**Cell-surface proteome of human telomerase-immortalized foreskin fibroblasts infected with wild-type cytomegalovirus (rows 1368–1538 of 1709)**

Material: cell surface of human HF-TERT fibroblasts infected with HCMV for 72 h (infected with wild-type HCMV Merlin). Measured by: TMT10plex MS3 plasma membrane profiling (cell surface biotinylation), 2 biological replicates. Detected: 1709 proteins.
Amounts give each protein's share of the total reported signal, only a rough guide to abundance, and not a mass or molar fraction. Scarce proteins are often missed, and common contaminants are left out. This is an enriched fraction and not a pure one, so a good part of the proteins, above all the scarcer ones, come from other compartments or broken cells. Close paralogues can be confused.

  MYO6 (Unconventional myosin-VI)	54 ppm, known location: Golgi and nucleus
  HSD17B10 (3-hydroxyacyl-CoA dehydrogenase type-2)	54 ppm, known location: mitochondrion
  ILF2 (Interleukin enhancer-binding factor 2)	53 ppm, known location: nucleus and nucleolus
  TPCN1 (Two pore channel protein 1)	53 ppm, known location: lysosome and endosome membrane
  MTDH (Protein LYRIC)	53 ppm, known location: endoplasmic reticulum and nucleus
  NCLN (BOS complex subunit NCLN)	53 ppm, known location: endoplasmic reticulum
  SAE1 (SUMO-activating enzyme subunit 1)	52 ppm, known location: nucleus
  IGFBP7 (Insulin-like growth factor-binding protein 7)	52 ppm, known location: secreted
  MANF (Mesencephalic astrocyte-derived neurotrophic factor)	52 ppm, known location: secreted and endoplasmic reticulum
  DNAJC13 (DnaJ homolog subfamily C member 13)	52 ppm, known location: early endosome and early endosome membrane
  TES (Testin)	52 ppm, known location: cytoplasm and cell junction
  VAMP3 (Vesicle-associated membrane protein 3)	52 ppm, known location: early endosome membrane and recycling endosome membrane
  DNASE1L1 (Deoxyribonuclease-1-like 1)	52 ppm, known location: endoplasmic reticulum
  ATRX (Transcriptional regulator ATRX)	52 ppm, known location: nucleus and chromosome
  OCRL (Inositol polyphosphate 5-phosphatase OCRL)	52 ppm, known location: cytoplasmic vesicle and phagosome membrane
  DDX19B (ATP-dependent RNA helicase DDX19B)	52 ppm, known location: cytoplasm and nucleus
  NOA1 (Nitric oxide-associated protein 1)	51 ppm, known location: mitochondrion
  LTN1 (E3 ubiquitin-protein ligase listerin)	51 ppm, known location: cytoplasm and cytosol
  UL18 (Membrane glycoprotein UL18) from Human cytomegalovirus	51 ppm, known location: host membrane
  RPL26 (Large ribosomal subunit protein uL24)	51 ppm, known location: cytoplasm
  RAB3GAP2 (Rab3 GTPase-activating protein non-catalytic subunit)	51 ppm, known location: cytoplasm and endoplasmic reticulum
  SRSF10 (Serine/arginine-rich splicing factor 10)	51 ppm, known location: nucleus and cytoplasm
  EZR (Ezrin)	50 ppm, known location: apical cell membrane and cell projection
  RAB7A (Ras-related protein Rab-7a)	50 ppm, known location: cytoplasmic vesicle and phagosome membrane
  MDH1 (Malate dehydrogenase, cytoplasmic)	50 ppm, known location: cytoplasm and cytosol
  PLA2R1 (Secretory phospholipase A2 receptor)	50 ppm, known location: cell membrane and secreted
  LPP (Lipoma-preferred partner)	50 ppm, known location: nucleus and cytoplasm
  RNF213 (E3 ubiquitin-protein ligase RNF213)	50 ppm, known location: cytoplasm and cytosol
  ARFGAP1 (ADP-ribosylation factor GTPase-activating protein 1)	50 ppm, known location: cytoplasm and Golgi
  RPL22 (Large ribosomal subunit protein eL22)	50 ppm, known location: cytoplasm
  FAM133B (Protein FAM133B)	50 ppm
  SCAF1 (Splicing factor, arginine/serine-rich 19)	50 ppm, known location: nucleus
  MBOAT7 (Membrane-bound acylglycerophosphatidylinositol O-acyltransferase MBOAT7)	50 ppm, known location: endoplasmic reticulum
  PRKCD (Protein kinase C delta type)	50 ppm, known location: cytoplasm and perinuclear region
  RAB14 (Ras-related protein Rab-14)	50 ppm, known location: recycling endosome and early endosome membrane
  HARS1 (Histidine--tRNA ligase, cytoplasmic)	50 ppm, known location: cytoplasm
  HNRNPDL (Heterogeneous nuclear ribonucleoprotein D-like)	50 ppm, known location: nucleus and cytoplasm
  NONO (Non-POU domain-containing octamer-binding protein)	50 ppm, known location: nucleus and nucleolus
  TGFB1 (Transforming growth factor beta-1 proprotein)	49 ppm, known location: secreted and extracellular space
  SLC39A7 (Zinc transporter SLC39A7)	49 ppm, known location: endoplasmic reticulum and Golgi
  PPP1CA (Serine/threonine-protein phosphatase PP1-alpha catalytic subunit)	49 ppm, known location: cytoplasm and nucleus
  YARS1 (Tyrosine--tRNA ligase, cytoplasmic)	49 ppm, known location: cytoplasm and nucleus
  DHX30 (ATP-dependent RNA helicase DHX30)	49 ppm, known location: cytoplasm and mitochondrion
  RAN (GTP-binding nuclear protein Ran)	49 ppm, known location: nucleus and cytoplasm
  EHD2 (EH domain-containing protein 2)	49 ppm, known location: cell membrane and membrane
  AKAP12 (A-kinase anchor protein 12)	49 ppm, known location: cytoplasm and cell cortex
  PSMC1 (26S proteasome regulatory subunit 4)	48 ppm, known location: cytoplasm and nucleus
  HK2 (Hexokinase-2)	48 ppm, known location: mitochondrion and cytoplasm
  OPA1 (Dynamin-like GTPase OPA1, mitochondrial)	48 ppm, known location: mitochondrion
  CCDC134 (Coiled-coil domain-containing protein 134)	48 ppm, known location: endoplasmic reticulum and secreted
  RAP1GDS1 (Rap1 GTPase-GDP dissociation stimulator 1)	48 ppm, known location: cytoplasm and cytosol
  RAPH1 (Ras-associated and pleckstrin homology domains-containing protein 1)	48 ppm, known location: cell membrane and cell projection
  CWC25 (Pre-mRNA-splicing factor CWC25 homolog)	48 ppm, known location: nucleus
  UL41A (Protein UL41A) from Human cytomegalovirus	48 ppm, known location: virion membrane
  UL43 (Tegument protein UL43) from Human cytomegalovirus	48 ppm, known location: virion tegument
  RAB3GAP1 (Rab3 GTPase-activating protein catalytic subunit)	47 ppm, known location: cytoplasm and endoplasmic reticulum
  ACAA1 (3-ketoacyl-CoA thiolase, peroxisomal)	47 ppm, known location: peroxisome
  IDE (Insulin-degrading enzyme)	47 ppm, known location: cytoplasm and cytosol
  IFIT3 (Interferon-induced protein with tetratricopeptide repeats 3)	47 ppm, known location: cytoplasm and mitochondrion
  ATP5IF1 (ATPase inhibitor, mitochondrial)	47 ppm, known location: mitochondrion
  ZNF598 (E3 ubiquitin-protein ligase ZNF598)	47 ppm, known location: cytoplasm and cytosol
  GLS (Glutaminase kidney isoform, mitochondrial)	47 ppm, known location: mitochondrion and cytoplasm
  PYCR2 (Pyrroline-5-carboxylate reductase 2)	47 ppm, known location: cytoplasm and mitochondrion
  IMPDH1 (Inosine-5'-monophosphate dehydrogenase 1)	47 ppm, known location: cytoplasm and nucleus
  SLC7A7 (Y+L amino acid transporter 1)	47 ppm, known location: basolateral cell membrane
  POFUT2 (GDP-fucose protein O-fucosyltransferase 2)	47 ppm, known location: endoplasmic reticulum and Golgi
  SEC23B (Protein transport protein Sec23B)	46 ppm, known location: cytoplasmic vesicle and copii-coated vesicle membrane
  ACOX1 (Peroxisomal acyl-coenzyme A oxidase 1)	46 ppm, known location: peroxisome
  AHCYL2 (Adenosylhomocysteinase 3)	46 ppm, known location: cytoplasm and microsome
  PSME1 (Proteasome activator complex subunit 1)	46 ppm
  UL78 (Protein UL78) from Human cytomegalovirus	46 ppm, known location: host cell membrane and host endoplasmic reticulum membrane
  SCAMP2 (Secretory carrier-associated membrane protein 2)	46 ppm, known location: Golgi and recycling endosome membrane
  PSMC3 (26S proteasome regulatory subunit 6A)	46 ppm, known location: cytoplasm and nucleus
  ST13P5 (Putative protein FAM10A5)	46 ppm, known location: cytoplasm
  PLPP2 (Phospholipid phosphatase 2)	46 ppm, known location: membrane and cell membrane
  AGPS (Alkyldihydroxyacetonephosphate synthase, peroxisomal)	46 ppm, known location: peroxisome
  KPNA1 (Importin subunit alpha-5)	46 ppm, known location: cytoplasm and nucleus
  TEX10 (Testis-expressed protein 10)	45 ppm, known location: nucleus and nucleoplasm
  TMEM94 (Transmembrane protein 94)	45 ppm, known location: endoplasmic reticulum
  SERPINB6 (Serpin B6)	45 ppm, known location: cytoplasm
  UPF2 (Regulator of nonsense transcripts 2)	45 ppm, known location: cytoplasm and perinuclear region
  STAU1 (Double-stranded RNA-binding protein Staufen homolog 1)	45 ppm, known location: cytoplasm and rough endoplasmic reticulum
  YTHDF2 (YTH domain-containing family protein 2)	45 ppm, known location: cytoplasm and cytosol
  BPNT2 (Golgi-resident adenosine 3',5'-bisphosphate 3'-phosphatase)	45 ppm, known location: Golgi
  HEXA (Beta-hexosaminidase subunit alpha)	45 ppm, known location: lysosome
  UL9 (Membrane glycoprotein UL9) from Human cytomegalovirus	45 ppm, known location: host membrane
  FAM171A2 (Protein FAM171A2)	45 ppm, known location: membrane
  HNRNPUL2 (Heterogeneous nuclear ribonucleoprotein U-like protein 2)	44 ppm, known location: nucleus
  SSTR2 (Somatostatin receptor type 2)	44 ppm, known location: cell membrane and cytoplasm
  ADAMTS2 (A disintegrin and metalloproteinase with thrombospondin motifs 2)	44 ppm, known location: secreted and extracellular space
  OGDH (2-oxoglutarate dehydrogenase complex component E1)	44 ppm, known location: mitochondrion and nucleus
  PGM2 (Phosphopentomutase)	44 ppm, known location: cytoplasm and cytosol
  IL17RC (Interleukin-17 receptor C)	44 ppm, known location: cell membrane
  CDS2 (Phosphatidate cytidylyltransferase 2)	44 ppm, known location: endoplasmic reticulum
  H4C1 (Histone H4)	44 ppm, known location: nucleus and chromosome
  SLC23A2 (Solute carrier family 23 member 2)	44 ppm, known location: cell membrane
  KIAA2013 (Uncharacterized protein KIAA2013)	44 ppm, known location: membrane
  FBN2 (Fibrillin-2)	44 ppm, known location: secreted and extracellular space
  DLD (Dihydrolipoyl dehydrogenase, mitochondrial)	44 ppm, known location: mitochondrion and nucleus
  ARFGEF2 (Brefeldin A-inhibited guanine nucleotide-exchange protein 2)	43 ppm, known location: cytoplasm and membrane
  AIP (AH receptor-interacting protein)	43 ppm, known location: cytoplasm
  CIAPIN1 (Anamorsin)	43 ppm, known location: cytoplasm and nucleus
  SDC3 (Syndecan-3)	43 ppm, known location: cell membrane
  WFS1 (Wolframin)	43 ppm, known location: endoplasmic reticulum and cytoplasmic vesicle
  TNFRSF10D (Tumor necrosis factor receptor superfamily member 10D)	43 ppm, known location: membrane
  PPME1 (Protein phosphatase methylesterase 1)	43 ppm
  EIF2S2 (Eukaryotic translation initiation factor 2 subunit 2)	43 ppm, known location: cytoplasm and cytosol
  P2RX4 (P2X purinoceptor 4)	42 ppm, known location: cell membrane and lysosome
  HSD17B12 (Very-long-chain 3-oxoacyl-CoA reductase)	42 ppm, known location: endoplasmic reticulum
  PLAU (Urokinase-type plasminogen activator)	42 ppm, known location: secreted
  RPL31 (Large ribosomal subunit protein eL31)	42 ppm, known location: cytoplasm
  P3H3 (Prolyl 3-hydroxylase 3)	42 ppm, known location: endoplasmic reticulum
  XXYLT1 (Xyloside xylosyltransferase 1)	42 ppm, known location: endoplasmic reticulum
  TMEM108 (Transmembrane protein 108)	42 ppm, known location: membrane and postsynaptic density
  SERPINE1 (Plasminogen activator inhibitor 1)	42 ppm, known location: secreted
  ACO1 (Cytoplasmic aconitate hydratase)	42 ppm, known location: cytoplasm and cytosol
  LUC7L (Putative RNA-binding protein Luc7-like 1)	42 ppm
  SERPINF1 (Pigment epithelium-derived factor)	42 ppm, known location: secreted and melanosome
  NENF (Neudesin)	42 ppm, known location: secreted and extracellular space
  MGAT4B (Alpha-1,3-mannosyl-glycoprotein 4-beta-N-acetylglucosaminyltransferase B)	42 ppm, known location: Golgi
  TSPAN18 (Tetraspanin-18)	42 ppm, known location: membrane
  SFXN3 (Sideroflexin-3)	42 ppm, known location: mitochondrion
  TPRA1 (Transmembrane protein adipocyte-associated 1)	41 ppm, known location: membrane
  FNDC3A (Fibronectin type-III domain-containing protein 3A)	41 ppm, known location: Golgi
  PSMC4 (26S proteasome regulatory subunit 6B)	41 ppm, known location: cytoplasm and nucleus
  PTGS2 (Prostaglandin G/H synthase 2)	41 ppm, known location: microsome membrane and endoplasmic reticulum
  MGAT2 (Alpha-1,6-mannosyl-glycoprotein 2-beta-N-acetylglucosaminyltransferase)	41 ppm, known location: Golgi
  PRMT5 (Protein arginine N-methyltransferase 5)	41 ppm, known location: cytoplasm and nucleus
  ACO2 (Aconitate hydratase, mitochondrial)	41 ppm, known location: mitochondrion
  SPARC (SPARC)	41 ppm, known location: secreted and extracellular space
  NAP1L1 (Nucleosome assembly protein 1-like 1)	41 ppm, known location: nucleus and melanosome
  PURB (Transcriptional regulator protein Pur-beta)	41 ppm, known location: nucleus
  NCDN (Neurochondrin)	41 ppm, known location: cytoplasm and cytosol
  PCOLCE (Procollagen C-endopeptidase enhancer 1)	41 ppm, known location: secreted
  RAB13 (Ras-related protein Rab-13)	41 ppm, known location: cell membrane and cytoplasmic vesicle membrane
  ULBP1 (UL16-binding protein 1)	41 ppm, known location: cell membrane and endoplasmic reticulum
  EXOSC9 (Exosome complex component RRP45)	40 ppm, known location: cytoplasm and nucleus
  NOL6 (Nucleolar protein 6)	40 ppm, known location: nucleus and nucleolus
  XPOT (Exportin-T)	40 ppm, known location: nucleus and cytoplasm
  NUP98 (Nuclear pore complex protein Nup98-Nup96)	40 ppm, known location: nucleus and nuclear pore complex
  XPO7 (Exportin-7)	40 ppm, known location: cytoplasm and nucleus
  GSK3B (Glycogen synthase kinase-3 beta)	40 ppm, known location: cytoplasm and nucleus
  CACYBP (Calcyclin-binding protein)	40 ppm, known location: nucleus and cytoplasm
  CRELD1 (Protein disulfide isomerase CRELD1)	40 ppm, known location: membrane
  TSPAN4 (Tetraspanin-4)	40 ppm, known location: cell membrane
  AHSA1 (Activator of 90 kDa heat shock protein ATPase homolog 1)	39 ppm, known location: cytoplasm and cytosol
  KITLG (Kit ligand)	39 ppm, known location: cell membrane and cytoplasm
  EIF4G2 (Eukaryotic translation initiation factor 4 gamma 2)	39 ppm
  ZRANB2 (Zinc finger Ran-binding domain-containing protein 2)	39 ppm, known location: nucleus
  NDUFA9 (NADH dehydrogenase [ubiquinone] 1 alpha subcomplex subunit 9, mitochondrial)	39 ppm, known location: mitochondrion
  PEX11B (Peroxisomal membrane protein 11B)	39 ppm, known location: peroxisome
  DOHH (Deoxyhypusine hydroxylase)	39 ppm
  CDH6 (Cadherin-6)	39 ppm, known location: cell membrane
  FAF2 (FAS-associated factor 2)	39 ppm, known location: cytoplasm and lipid droplet
  GCDH (Glutaryl-CoA dehydrogenase, mitochondrial)	39 ppm, known location: mitochondrion
  FYCO1 (FYVE and coiled-coil domain-containing protein 1)	39 ppm, known location: cytoplasmic vesicle and autophagosome
  IGDCC4 (Immunoglobulin superfamily DCC subclass member 4)	39 ppm, known location: cell membrane
  GLA (Alpha-galactosidase A)	39 ppm, known location: lysosome
  GPATCH1 (G patch domain-containing protein 1)	39 ppm
  ADM (Pro-adrenomedullin)	39 ppm, known location: secreted
  SMTN (Smoothelin)	38 ppm, known location: cytoplasm and cytoskeleton
  CRELD2 (Protein disulfide isomerase CRELD2)	38 ppm, known location: endoplasmic reticulum
  CANT1 (Soluble calcium-activated nucleotidase 1)	38 ppm, known location: endoplasmic reticulum and Golgi
  EMD (Emerin)	38 ppm, known location: nucleus
  ISLR2 (Immunoglobulin superfamily containing leucine-rich repeat protein 2)	38 ppm, known location: cell membrane
  PALM2AKAP2 (PALM2-AKAP2 fusion protein)	38 ppm, known location: apical cell membrane
  RNPS1 (RNA-binding protein with serine-rich domain 1)	38 ppm, known location: nucleus and cytoplasm
  HIP1R (Huntingtin-interacting protein 1-related protein)	38 ppm, known location: cytoplasm and perinuclear region
  DNAJB11 (DnaJ homolog subfamily B member 11)	37 ppm, known location: endoplasmic reticulum
  CERT1 (Ceramide transfer protein)	37 ppm, known location: cytoplasm and Golgi
  TRA2B (Transformer-2 protein homolog beta)	37 ppm, known location: nucleus